AMHR2 (Anti-Muellerian hormone type-2 receptor) in Homo sapiens

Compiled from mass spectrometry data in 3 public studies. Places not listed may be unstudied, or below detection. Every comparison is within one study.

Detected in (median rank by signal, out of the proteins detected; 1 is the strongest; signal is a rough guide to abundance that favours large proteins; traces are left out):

frontal cortex  no. 2200 of 3700 (1 study)
cultured cancer cells  no. 3900 of 8300 (1 study)
iPSC-derived cardiomyocytes  no. 5900 of 11000 (1 study)